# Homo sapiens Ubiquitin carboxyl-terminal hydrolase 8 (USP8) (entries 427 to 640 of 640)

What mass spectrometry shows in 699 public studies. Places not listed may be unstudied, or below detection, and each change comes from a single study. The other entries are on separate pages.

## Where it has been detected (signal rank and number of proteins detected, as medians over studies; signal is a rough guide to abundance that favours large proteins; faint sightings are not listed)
neural progenitor cells | no. 4100 of 7500 (2 studies, 4000 to 4300)
N/TERT keratinocytes | no. 3300 of 4700 (1 study)
kidney | no. 3500 of 5400 (2 studies, 3000 to 4100)
JeKo-1 cells | no. 3600 of 5500 (1 study)
iPSC-derived myoblasts | no. 3700 of 5700 (1 study)
pericytes (Homo sapiens with Human immunodeficiency virus 1 with Severe acute respiratory syndrome coronavirus 2) | no. 3900 of 6500 (1 study)
tumor pericytes | no. 3600 of 5600 (1 study)
pericytes (Homo sapiens with Severe acute respiratory syndrome coronavirus 2) | no. 3900 of 6500 (1 study)
hESC-derived organoids | no. 4100 of 7200 (1 study)
thoracic aorta | no. 4100 of 6800 (1 study)
QBI-293 cells | no. 4100 of 7000 (1 study)
KM12C cells | no. 4100 of 6800 (1 study)
Ewing sarcoma xenograft tumors (Homo sapiens with Mus musculus) | no. 3700 of 5600 (1 study)
liver metastasis | no. 4200 of 7000 (1 study)
mobilized peripheral blood CD34+ cells | no. 4600 of 8300 (1 study)
luminal progenitor cells | no. 3900 of 5800 (1 study)
SU.86.86 cells | no. 4500 of 7900 (1 study)
22Rv1 cells | no. 4200 of 6700 (3 studies, 1500 to 4300)
pelvis bone marrow | no. 3800 of 5500 (1 study)
naive T cells | no. 3800 of 5400 (1 study)
proximal tubular epithelial cells | no. 4100 of 6400 (1 study)
CD8+ CAR-T cells | no. 4200 of 6400 (1 study)
jejunal enteroids | no. 4300 of 6700 (1 study)
RCC4 cells | no. 4200 of 6300 (1 study)
left ventricle | no. 4200 of 6200 (3 studies, 3500 to 4900)
retinal pigment epithelium | no. 4500 of 7100 (1 study)
liver | no. 4100 of 6100 (3 studies, 3700 to 4200)
microglia | no. 4500 of 7200 (1 study)
leukemic stem/progenitor cells | no. 4700 of 7800 (1 study)
liver spheroids | no. 4200 of 5900 (1 study)
LNCaP AI cells | no. 4500 of 6700 (1 study)
neural stem cells | no. 5000 of 8400 (2 studies, 4600 to 5500)
IMR-90 cells | no. 4800 of 7500 (1 study)
breast | no. 4900 of 7300 (1 study)
EBC-1 cells | no. 4800 of 7100 (1 study)
fibroblasts (Homo sapiens with Human betaherpesvirus 5) | no. 4800 of 6900 (1 study)
skin organoid epidermis | no. 4900 of 7100 (1 study)

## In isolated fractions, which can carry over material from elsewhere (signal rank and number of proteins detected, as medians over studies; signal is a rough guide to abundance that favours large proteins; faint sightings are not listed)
Caco-2 cells, extracellular vesicles | no. 290 of 1700 (1 study)
fibroblasts, organelles (Homo sapiens with Murine respirovirus) | no. 1100 of 6700 (1 study)
fibroblasts, organelles | no. 1200 of 6700 (1 study)
HEK293T cells, extracellular vesicles | no. 840 of 3400 (2 studies, 500 to 1200)
K562 cells, NP-40-soluble fraction | no. 1200 of 5400 (1 study)
fibroblasts, cytosol | no. 1400 of 6100 (1 study)
A549 cells, late endosomes (Homo sapiens with Influenza A virus) | no. 1500 of 7200 (1 study)
fibroblasts, cytosol (Homo sapiens with Murine respirovirus) | no. 1400 of 5900 (1 study)
A549 cells, early endosomes (Homo sapiens with Influenza A virus) | no. 1600 of 7400 (1 study)
angular gyrus, sarkosyl-insoluble fraction | no. 1900 of 7500 (1 study)

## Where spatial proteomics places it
endoplasmic reticulum (UniProt gives cytoplasm and nucleus) | SGBS adipocytes
cytosol | SGBS preadipocytes
ribosome and other large protein complexes | A549 cells
ribosome and protein complexes | A549 cells

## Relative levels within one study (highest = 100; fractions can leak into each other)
MCF7 cells 100, LCC2 cells 84, SK-BR-3 cells 59, HCC70 cells 50, down to BT-549 cells 43
MCF7 cells 100, BT-20 cells 79, T47D cells 74, HCC38 cells 52, down to HCC1143 cells 49
HT-29 cells 100, RKO cells 52, induced pluripotent stem cells 52
U-937 cells 100, UT-7 cells 64, ML-2 cells 62, Mono-Mac-6 cells 57, down to HL-60 cells 7
G-361 cells 100, A375 cells 71, RPMI-7951 cells 65, SH-4 cells 57, down to SK-MEL-3 cells 41
COR-L24 cells 100, TT cells 66, KYSE-270 cells 54, SU.86.86 cells 35
SK-N-AS cells 100, CAL-33 cells 83, Jurkat cells 56, HEK293T cells 38
HCT116 cells 100, RPE1 cells 94, U2OS cells 68, HEK293T cells 55
HuH-1 cells 100, HuH-6 cells 69, PLC/PRF/5 cells 60, Hep3B cells 57, down to HLE cells 31
MCF7 cells 100, LPS141 cells 64, K562 cells 51, SK-MEL-2 cells 46, down to NCI-H1975 cells 25
PANC-1 cells 100, Panc 10.05 cells 64, MIA PaCa-2 cells 63, AsPC-1 cells 62, down to SW1990 cells 40
A549 cells 100, MCF7 cells 89, Jurkat cells 66, HEK293 cells 62, down to LNCaP cells 14
HuH-1 cells 100, Huh-6 cells 69, PH5CH-LTm cells 60, PLC/PRF/5 cells 59, down to HLE cells 31
NIH:OVCAR-3 cells 100, SK-OV-3 cells 92, ES-2 cells 80, A2780 cells 67, down to OVSAHO cells 34
fractions of neural stem cells: cytosol 100, whole 90, nucleus 33
fractions of MDA-MB-231 cells: small extracellular vesicles 100, large extracellular vesicles 57, blebbisomes 52, motile vesicles 35

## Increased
surgically resected breast tissue from patients with triple-negative breast cancer; triple-negative breast tumor vs matched adjacent non-tumor tissue: 1.8-fold (n=9)
human Calu-3 cells; SARS-CoV-2 infection (24 h) vs mock: 1.4-fold (n=3)
human HCC827 lung adenocarcinoma cells; gefitinib-resistant HCC827/GR vs parental HCC827: 1.6-fold (n=3)
human HEK293T cells; MG132 vs DMSO in complete medium: 2-fold (n=4)
human HT-29 colorectal adenocarcinoma cells; 25 µM mitragynine (24 h) vs DMSO vehicle: 1.7-fold (n=5)
human HT-29 colorectal adenocarcinoma cells; 50 µM mitragynine (24 h) vs DMSO vehicle: 1.6-fold (n=5)
liver tissue from patients with hepatocellular carcinoma; hepatocellular carcinoma tumor vs adjacent non-tumor tissue: 2.6-fold (n=124)
human LUHMES cells differentiated towards neurons in culture; day 15 of differentiation vs day 0, wild type: 1.8-fold (n=3)
human MCF7 breast cancer cells; long-term estrogen-deprived (LTED) vs parental, both serum-starved and unstimulated: 21-fold (n=3)
human MCF7 breast cancer cells; long-term estrogen-deprived (LTED) cells in their own estrogen-free medium vs parental cells in normal medium: 16-fold (n=3)
human MCF7 breast cancer cells; long-term estrogen deprivation vs parental regular medium: 16-fold (n=3)
CD14+ monocytes purified from human peripheral blood and cultured 4 h in RPMI with 5% FCS; LPS (100 ng/ml, 4 h) vs unstimulated: 2-fold (n=5)
laser-microdissected cells from formalin-fixed prostate tissue of a patient with signet ring cell carcinoma; signet ring carcinoma cells vs non-cancerous epithelial cells: 1.7-fold (n=3)
human ReNcell neural stem cells differentiated into neurons; day 3 vs day 0 of neuronal induction, 2D culture: 1.5-fold (n=2)
human ReNcell neural stem cells differentiated into neurons; day 8 vs day 0 of neuronal induction, 2D culture: 1.9-fold (n=2)
human ReNcell neural stem cells differentiated into neurons; day 18 vs day 0 of neuronal induction, 2D culture: 1.8-fold (n=2)
human SUM159 breast cancer cells; MZ1-resistant vs parental: 1.6-fold (n=4)
chromatin fraction of human U2OS cells; H2O2 (5 min) vs untreated: 1.9-fold (n=4)

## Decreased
human 22Rv1 prostate cancer cells vs human RWPE-1 benign prostate epithelial cells; 22Rv1 prostate cancer cells vs benign RWPE-1 cells, both in MEM: 2.6-fold (n=3)
human A1847 ovarian cancer cells; thalidomide-degrader-resistant vs parental: 1.7-fold (n=4)
BRAF-inhibitor-resistant human A375R melanoma cells selected with PLX4032 vs human A375 melanoma cells; BRAF-inhibitor-resistant A375R vs parental A375, both DMSO-treated: 1.6-fold (n=4)
concentrated conditioned medium of human bone marrow-derived multipotent stromal cells cultured in serum-free medium; IFN-gamma vs untreated: quantified only in untreated (n=4)
colorectal cancer patient-derived organoid cells expanded in culture; interferon gamma (600 ng/ml, 48 h) vs DMSO vehicle control: 1.5-fold (n=3)
10-week cortical organoids differentiated from human induced pluripotent stem cells vs human induced pluripotent stem cells (UCLiOO017-A-1 line); cortical organoids (IDMA medium) vs undifferentiated iPSCs: 3.2-fold (n=3)
10-week cortical organoids differentiated from human induced pluripotent stem cells vs human induced pluripotent stem cells (UCLiOO017-A-1 line); cortical organoids (BrainPhys medium) vs undifferentiated iPSCs: 12-fold (n=3)
adipocytes differentiated in culture from stromal vascular fraction cells of human subcutaneous adipose tissue; rosiglitazone vs solvent control: 1.6-fold (n=7)
frontal cortex tissue homogenates from human donors; Alzheimer's disease (Braak 4-6) vs non-demented controls (Braak 0-3): 1.5-fold (n=30)
human HCT-116 colon cancer cells; CB039 (24 h) vs DMSO: 1.6-fold (n=4)
human HCT116 cells; indisulam (24 h) vs DMSO: 2.1-fold (n=6)
extracellular vesicles from human HEK-293T cells; TSPAN2 overexpression vs CD63 overexpression: 2.4-fold (n=3)
human HEK293T cells; TIMMDC1 knockout vs wild type: 1.9-fold (n=3)
human HMC3 microglial cells; narciclasine (24 h) vs DMSO: 1.7-fold (n=3)
H9 human embryonic stem cells differentiating into induced neurons by NGN2 induction; day 4 vs day 0 of neuronal differentiation: 1.3-fold (n=2)
H9 human embryonic stem cells differentiating into induced neurons by NGN2 induction; day 6 vs day 0 of neuronal differentiation: 1.4-fold (n=2)
H9 human embryonic stem cells differentiating into induced neurons by NGN2 induction; day 8 vs day 0 of neuronal differentiation: 1.6-fold (n=2)
H9 human embryonic stem cells differentiating into induced neurons by NGN2 induction; day 10 vs day 0 of neuronal differentiation: 1.4-fold (n=2)
human iPSC-derived cells carrying doxycycline-inducible NGN2, cultured feeder-free; day 14 of neuronal induction vs undifferentiated iPSCs: 1.6-fold (n=3)
human induced pluripotent stem cells 201B7 vs human dermal fibroblasts HDF1388 in culture; iPSC 201B7 vs parental dermal fibroblasts: 3.8-fold (n=3)
human KOLF2.1J iPSCs differentiated into neurons in culture; day 3 of neuronal differentiation vs undifferentiated iPSCs: 1.6-fold (n=5)
human KOLF2.1J iPSCs differentiated into neurons in culture; day 7 of neuronal differentiation vs undifferentiated iPSCs: 1.7-fold (n=5)
human KOLF2.1J iPSCs differentiated into neurons in culture; day 14 of neuronal differentiation vs undifferentiated iPSCs: 1.5-fold (n=5)
human KOLF2.1J iPSCs differentiated into neurons in culture; day 21 of neuronal differentiation vs undifferentiated iPSCs: 1.6-fold (n=5)
human KOLF2.1J iPSCs differentiated into neurons in culture; day 28 of neuronal differentiation vs undifferentiated iPSCs: 1.6-fold (n=5)
human NGN3-inducible iPSC-derived neurons (NGN3m line) differentiated in culture; day 1 vs day 0 of doxycycline-induced NGN3 differentiation: 1.6-fold (n=3)
human NGN3-inducible iPSC-derived neurons (NGN3m line) differentiated in culture; day 3 vs day 0 of doxycycline-induced NGN3 differentiation: 2.1-fold (n=3)
human NGN3-inducible iPSC-derived neurons (NGN3m line) differentiated in culture; day 5 vs day 0 of doxycycline-induced NGN3 differentiation: 2.2-fold (n=3)
human Ff-I01 iPSCs differentiated into hepatocyte-like cells in 2D culture; day 7 of differentiation vs day 0 iPSCs: 2.3-fold (n=3)
human Ff-I01 iPSCs differentiated into hepatocyte-like cells in 2D culture; day 9 of differentiation vs day 0 iPSCs: 1.7-fold (n=3)
human Ff-I01 iPSCs differentiated into hepatocyte-like cells in 2D culture; day 11 of differentiation vs day 0 iPSCs: 1.8-fold (n=3)
human Ff-I01 iPSCs differentiated into hepatocyte-like cells in 2D culture; day 13 of differentiation vs day 0 iPSCs: 1.6-fold (n=3); this study has 2 more such comparisons
human K029A melanoma cells; chronic BRAF-inhibitor resistant vs parental, both DMSO-treated: 1.6-fold (n=3)
human K562 chronic myeloid leukemia cells and their imatinib-resistant derivative ImR; imatinib-resistant ImR vs parental K562, both drug-free: 1.6-fold (n=4)
human LNCaP prostate cancer cells vs human RWPE-1 benign prostate epithelial cells; LNCaP prostate cancer cells vs benign RWPE-1 cells, both in MEM: 2-fold (n=3)
monocyte-derived myeloid cells from healthy human blood donors; CAF-induced MDSC vs immature dendritic cells: 1.6-fold (n=3)
human PaTu-8902 pancreatic cancer cells; 5 uM brequinar (24 h) vs DMSO: 1.3-fold (n=3)
human PaTu-8902 pancreatic cancer cells; 500 nM brequinar (7 days) vs DMSO: 1.5-fold (n=3)
human PaTu-8902 pancreatic cancer cells; 5 uM brequinar (7 days) vs DMSO: 1.5-fold (n=3)
human PaTu-8988T pancreatic cancer cells; 5 uM brequinar (24 h) vs DMSO: 1.4-fold (n=3)
human PC-3 prostate cancer cells; long-term zinc treatment vs untreated: 2.3-fold (n=3)

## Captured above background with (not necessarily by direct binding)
anti-HA pull-downs of lysate from human BT549 breast cancer cells; HA-Ub-PA probe pull-down vs no-probe control: quantified only in HA-Ub-PA probe (n=2)
anti-HA pull-downs of lysate from human BT549 breast cancer cells; HA-Ub-VME probe pull-down vs no-probe control: quantified only in HA-Ub-VME probe (n=2)
BirA*-FLAG bait BioID streptavidin pull-downs from human Flp-In T-REx 293 cells; Kir2.1 Δ314-315 mutant BioID vs transmembrane control BioID: quantified only in Kir2.1 mutant (n=3)
streptavidin pull-downs of biotinylated proteins from human Jurkat T cells; Kv1.3-TurboID fusion pull-down vs non-TurboID control pull-down: quantified only in Kv1.3-TurboID (n=3)
streptavidin pull-downs of biotinylated proteins from human MRC-5/hTERT lung fibroblasts expressing TurboID fusions; IFNAR1-TurboID vs Lyn11-GFP-TurboID, no IFN-α2: quantified only in IFNAR1 0 min (n=2)
streptavidin pull-downs of biotinylated proteins from human MRC-5/hTERT lung fibroblasts expressing TurboID fusions; IFNAR1-TurboID vs Lyn11-GFP-TurboID, both with IFN-α2 for 20 min: quantified only in IFNAR1 20 min (n=3)
streptavidin pull-downs of biotinylated proteins from human MRC-5/hTERT lung fibroblasts expressing TurboID fusions; IFNAR1-TurboID vs Lyn11-GFP-TurboID, both with IFN-α2 for 60 min: quantified only in IFNAR1 60 min (n=3)
anti-HA pull-downs from human SH-SY5Y neuroblastoma cell lysates; HA-Ub-PA probe pull-down vs no-probe control: 10-fold (n=2)

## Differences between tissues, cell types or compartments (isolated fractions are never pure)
Homo sapiens CD4+ T cells; nucleus vs cytosol, resting cells: 3.3-fold lower (n=3)
Homo sapiens CD4+ T cells; membrane/organelle fraction vs cytosol, resting cells: 2.8-fold lower (n=3)
cortical brain tissue of healthy adult humans; isolated cerebral vessels vs bulk cortical tissue: 3.3-fold lower (n=4)
Homo sapiens; hepatic stellate cells vs hepatocytes: 4.5-fold higher (n=3)
Homo sapiens; HepG2 cells vs PH5CH hepatocytes: 1.7-fold lower (n=3)
Homo sapiens; HLE cells vs PH5CH hepatocytes: 1.8-fold lower (n=3)
Homo sapiens; HT-29 cells vs iPSCs: 1.9-fold higher (n=3)
Homo sapiens; KURAMOCHI vs NIHOVCAR3 cells: 2.1-fold lower (n=6)
Homo sapiens; liver sinusoidal endothelial cells vs hepatocytes: 4.3-fold higher (n=3)
extracellular vesicles from human MDA-MB-231 breast cancer cells; MoVes vs small EVs: 2.7-fold lower (n=3)
human neural stem cells; nucleus vs cytosol: 3.1-fold lower (n=4)

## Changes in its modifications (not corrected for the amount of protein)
S153 phosphorylation (P40818): human BT-474 cells; 10% serum (10 min) vs untreated: 2.5-fold lower (n=4)
S153 phosphorylation (P40818): human cardiac myocytes (HCM) in culture; 10% serum (10 min) vs untreated: 11-fold lower (n=4)
S153 phosphorylation (P40818): human DLD-1 cells; 10% serum (10 min) vs untreated: 4.9-fold lower (n=4)
S153 phosphorylation (P40818): human HaCaT cells; 10% serum (10 min) vs untreated: 2.8-fold lower (n=4)
S153 phosphorylation (P40818): human MCF7 breast cancer cells; long-term estrogen-deprived (LTED) vs parental, both serum-starved and unstimulated: 13-fold higher (n=3)
S153 phosphorylation (P40818): human ML-1 cells; 10% serum (10 min) vs untreated: 22-fold lower (n=4)
S153 phosphorylation (P40818): human SU-DHL-4 cells; additional 10% serum (10 min) vs untreated: 1.8-fold lower (n=4)
S392 phosphorylation (P40818): human HCT116 cells; Salmonella infection (30 min) vs uninfected: 1.7-fold higher (n=3)
S392 phosphorylation (P40818): human HCT116 cells; Salmonella infection (2 h) vs uninfected: 1.7-fold higher (n=3)
S392 phosphorylation (P40818): human MCF7 breast cancer cells; long-term estrogen-deprived (LTED) vs parental, both serum-starved and unstimulated: 15-fold higher (n=3)
S392 phosphorylation (P40818): human MCF7 breast cancer cells; long-term estrogen-deprived (LTED) cells in their own estrogen-free medium vs parental cells in normal medium: 12-fold higher (n=3)
S392 phosphorylation (P40818): human retinal pigment epithelial cells; USP7 inhibitor (2 h) vs untreated: 2-fold higher (n=3)
S392 phosphorylation (P40818): human retinal pigment epithelial cells; USP7 inhibitor (4 h) vs untreated: 2.2-fold higher (n=2)
S392 phosphorylation (P40818): human retinal pigment epithelial cells; okadaic acid vs untreated: 1.9-fold higher (n=3)
S392 phosphorylation (P40818): human RPE1 epithelial cells; DYRK1B-SFB overexpression (doxycycline, 36 h) vs DYRK1B control line: 2.4-fold higher (n=2)
S392 phosphorylation (P40818): human SW-480 colorectal adenocarcinoma cells; LB-100 (4 µM, 12 h) vs untreated: 1.8-fold higher (n=4)
S392 phosphorylation (P40818): human SW837 colorectal cancer cells; MRTX1257 (72 h) vs DMSO: 1.3-fold lower (n=4)
S434 phosphorylation (P40818): human MIA PaCa-2 pancreatic cancer cells; MRTX1257 (24 h) vs DMSO: 2-fold lower (n=4)
S434 phosphorylation (P40818): human retinal pigment epithelial cells; okadaic acid vs untreated: 2.3-fold higher (n=3)
S434 phosphorylation (P40818): human pluripotent stem cells differentiating into cerebral organoids; 4 days vs 0 min of differentiation: 1.6-fold lower (n=4)
S434 phosphorylation (P40818): human pluripotent stem cells differentiating into cerebral organoids; 8 days vs 0 min of differentiation: 2.2-fold lower (n=4)
S434 phosphorylation (P40818): human SW-480 colorectal adenocarcinoma cells; LB-100 (4 µM, 12 h) vs untreated: 2.7-fold higher (n=4)
S434 phosphorylation (P40818): human SW837 colorectal cancer cells; MRTX1257 (72 h) vs DMSO: 1.7-fold lower (n=4)
S452 phosphorylation (P40818): human BL-2 Burkitt lymphoma cells; 30 min anti-IgM stimulation vs unstimulated, both with DMSO solvent: 1.9-fold higher (n=2)
S452 phosphorylation (P40818): human BT-474 cells; 10% serum (10 min) vs untreated: 2.6-fold higher (n=4)
S452 phosphorylation (P40818): human cardiac myocytes (HCM) in culture; 10% serum (10 min) vs untreated: 43-fold higher (n=4)
S452 phosphorylation (P40818): human DLD-1 cells; 10% serum (10 min) vs untreated: 5.2-fold higher (n=4)
S452 phosphorylation (P40818): human HaCaT cells; 10% serum (10 min) vs untreated: 2.5-fold higher (n=4)
S452 phosphorylation (P40818): human HCT116 cells; Salmonella infection (30 min) vs uninfected: 1.7-fold higher (n=3)
S452 phosphorylation (P40818): human HCT116 cells; Salmonella infection for 2 h vs 30 min: 1.6-fold lower (n=3)
S452 phosphorylation (P40818): human HepG2 cells; 10% serum (10 min) vs untreated: 4-fold higher (n=4)
S452 phosphorylation (P40818): human MCF7 breast cancer cells; long-term estrogen-deprived (LTED) vs parental, both serum-starved and unstimulated: 43-fold higher (n=3)
S452 phosphorylation (P40818): human ML-1 cells; 10% serum (10 min) vs untreated: 2.5-fold higher (n=4)
S452 phosphorylation (P40818): human RPE1 epithelial cells; DYRK1B-SFB overexpression (doxycycline, 36 h) vs DYRK1B control line: 1.7-fold higher (n=2)
S452 phosphorylation (P40818): human SW-480 colorectal adenocarcinoma cells; LB-100 (4 µM, 12 h) vs untreated: 3.4-fold higher (n=4)
S452 phosphorylation (P40818): human WM239a melanoma cells stably expressing BRAF V600E; trametinib (1 µM, 2 h) vs DMSO: 5.1-fold lower (n=4)
S641 phosphorylation (P40818): human BL-2 Burkitt lymphoma cells; 30 min anti-IgM stimulation vs unstimulated, both with DMSO solvent: 2.4-fold higher (n=2)
S641 phosphorylation (P40818): human OVCAR-8 ovarian cancer cells; brigatinib (2.5 µM, 1 h) vs untreated: 1.9-fold lower (n=3)
S641 phosphorylation (P40818): human OVCAR-8 ovarian cancer cells; brigatinib (2.5 µM, 24 h) vs untreated: 2.3-fold lower (n=3)
S641 phosphorylation (P40818): human retinal pigment epithelial cells; USP7 inhibitor (2 h) vs untreated: 1.9-fold higher (n=3)
S641 phosphorylation (P40818): human retinal pigment epithelial cells; USP7 inhibitor (4 h) vs untreated: 1.8-fold higher (n=2)
S641 phosphorylation (P40818): human retinal pigment epithelial cells; okadaic acid vs untreated: 1.6-fold higher (n=3)
S641 phosphorylation (P40818): human RPE1 epithelial cells; DYRK1B-SFB overexpression (doxycycline, 36 h) vs DYRK1B control line: 1.4-fold lower (n=2)
S716 phosphorylation (P40818): human OE19 oesophageal adenocarcinoma cells; lapatinib (2 h) vs DMSO: 8.9-fold lower (n=3)
S716 phosphorylation (P40818): human OE19 oesophageal adenocarcinoma cells; lapatinib (24 h) vs DMSO: 4.8-fold lower (n=3)
S718 phosphorylation (P40818): human MCF7 breast cancer cells; long-term estrogen-deprived (LTED) vs parental, both serum-starved and unstimulated: 17-fold higher (n=3)
S718 phosphorylation (P40818): human MCF7 breast cancer cells; long-term estrogen-deprived (LTED) cells in their own estrogen-free medium vs parental cells in normal medium: 16-fold higher (n=3)
S718 phosphorylation (P40818): primary human monocyte-derived macrophages differentiated in vitro from blood CD14+ monocytes; M2a (M-CSF, then IL-4 and IL-13) vs M1 (GM-CSF, then LPS and IFN-γ): 3.1-fold higher (n=4)
S718 phosphorylation (P40818): human PANC-1 pancreatic carcinoma cells; vvDD-IL2 vaccinia virus infection vs mock: 1.3-fold lower (n=4)
S718 phosphorylation (P40818): human retinal pigment epithelial cells; okadaic acid vs untreated: 1.3-fold lower (n=3)
S718 phosphorylation (P40818): human RPE1 epithelial cells; DYRK1B-SFB overexpression (doxycycline, 36 h) vs DYRK1B control line: 1.6-fold higher (n=2)
S758 phosphorylation (P40818): human BL-2 Burkitt lymphoma cells; 30 min anti-IgM stimulation vs unstimulated, both with DMSO solvent: 1.7-fold higher (n=2)
T351 phosphorylation (P40818): human HaCaT cells; 10% serum (10 min) vs untreated: 39-fold higher (n=4)
T379 phosphorylation (P40818): human BT-474 cells; 10% serum (10 min) vs untreated: 22-fold higher (n=4)
T379 phosphorylation (P40818): human DLD-1 cells; 10% serum (10 min) vs untreated: 4.1-fold higher (n=4)
T454 phosphorylation (P40818): human BL-2 Burkitt lymphoma cells; 30 min anti-IgM stimulation vs unstimulated, both with DMSO solvent: 1.9-fold higher (n=2)
T577 phosphorylation (P40818): human cardiac myocytes (HCM) in culture; 10% serum (10 min) vs untreated: 2.7-fold lower (n=4)
T577 phosphorylation (P40818): human DLD-1 cells; 10% serum (10 min) vs untreated: 2.3-fold lower (n=4)
T577 phosphorylation (P40818): human MCF7 breast cancer cells; long-term estrogen-deprived (LTED) vs parental, both serum-starved and unstimulated: 17-fold higher (n=3)
T577 phosphorylation (P40818): human MCF7 breast cancer cells; long-term estrogen-deprived (LTED) cells in their own estrogen-free medium vs parental cells in normal medium: 16-fold higher (n=3)
T577 phosphorylation (P40818): human retinal pigment epithelial cells; USP7 inhibitor (2 h) vs untreated: 2.5-fold lower (n=3)
T577 phosphorylation (P40818): human retinal pigment epithelial cells; USP7 inhibitor (4 h) vs untreated: 2.3-fold lower (n=2)
T577 phosphorylation (P40818): differentiated human SGBS adipocytes at day 12; 2 µM rosiglitazone vs solvent control: 4.4-fold lower (n=4)
T577 phosphorylation (P40818): differentiated human SGBS adipocytes at day 12 vs human SGBS preadipocytes; differentiated adipocytes (solvent) vs preadipocytes: 1.8-fold higher (n=4)
T577 phosphorylation (P40818): human skin-derived mast cells cultured from skin; SCF (30 min) vs untreated: 1.9-fold lower (n=3)
T577 phosphorylation (P40818): human skin-derived mast cells cultured from foreskin tissue; SCF (30 min) vs untreated: 1.9-fold lower (n=3)
T692 phosphorylation (P40818): human MCF7 breast cancer cells; long-term estrogen-deprived (LTED) vs parental, both serum-starved and unstimulated: 40-fold higher (n=3)
T692 phosphorylation (P40818): human MCF7 breast cancer cells; long-term estrogen-deprived (LTED) cells in their own estrogen-free medium vs parental cells in normal medium: 18-fold higher (n=3)
Y189 phosphorylation (P40818): human RPE1 epithelial cells; DYRK1B-SFB overexpression (doxycycline, 36 h) vs DYRK1B control line: 1.5-fold lower (n=2)